== Caenorhabditis elegans CELE_F20G2.1 – DeHydrogenases, Short chain [Q93544] ==

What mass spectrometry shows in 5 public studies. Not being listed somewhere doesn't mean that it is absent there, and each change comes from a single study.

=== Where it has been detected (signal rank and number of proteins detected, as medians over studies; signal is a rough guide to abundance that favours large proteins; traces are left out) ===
gonad: #1600 of 2500 (1 study)
whole animal: #2600 of 5500 (2 studies, 2100 to 3100)

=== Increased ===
UV-B (60 mJ/cm2, 6 h) vs mock treatment [whole L1 larvae of Caenorhabditis elegans (wild type N2)]: 1.8x (n=5)
adult day 12 vs adult day 2, both control RNAi [whole adult Caenorhabditis elegans worms fed E. coli HT115]: 3x (n=5)

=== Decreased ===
tif-1A RNAi vs control RNAi at adult day 12 [whole adult Caenorhabditis elegans worms fed E. coli HT115]: 3.5x (n=5)